**Effect of bacterial sphingomyelinase on ceramides in human T cell blasts**

Activated T cell blasts derived from human blood mononuclear cells were treated for 3 hours with Staphylococcus aureus sphingomyelinase and compared with untreated blasts. The enzyme hydrolyses plasma-membrane sphingomyelin into ceramide and phosphocholine. The study examined how this shift affects the chemokine receptor CXCR4 and migration of the cells toward CXCL12.

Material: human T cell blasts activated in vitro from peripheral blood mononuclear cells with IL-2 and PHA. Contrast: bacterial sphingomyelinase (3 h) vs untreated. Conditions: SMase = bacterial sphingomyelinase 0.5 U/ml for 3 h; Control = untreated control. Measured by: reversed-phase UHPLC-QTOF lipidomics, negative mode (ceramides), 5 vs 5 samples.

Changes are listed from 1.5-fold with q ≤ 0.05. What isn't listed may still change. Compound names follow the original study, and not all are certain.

Of 19 compounds compared, 7 were higher and 2 lower in “SMase” than in “Control”.

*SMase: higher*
Cer 18:0;O2/16:0: 4.3-fold, 5/5 agree; Cer 18:2;O2/16:0: 3.4-fold, 5/5 agree; Cer 18:0;O2/14:0: 2.8-fold, 5/5 agree; Cer 18:1;O2/16:0;O: 2.5-fold, 5/5 agree; Cer 18:1;O2/15:0: 2.1-fold, 5/5 agree; Cer 18:1;O2/16:0: 1.8-fold, 5/5 agree; Cer 18:0;O2/24:0: 1.7-fold, 5/5 agree.

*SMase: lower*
Cer 18:2;O2/20:0: 1.7-fold, 5/5 agree; Cer 18:1;O2/18:0: 1.5-fold, 5/5 agree.

Most increases involve ceramides with 16:0 or shorter acyl chains, among them the dihydroceramide Cer 18:0;O2/16:0, the sphingadiene species Cer 18:2;O2/16:0 and Cer 18:1;O2/16:0. Two ceramides, with 20:0 and 18:0 acyl chains, decline. Blasts come from donor blood, so some of the variation may reflect donors.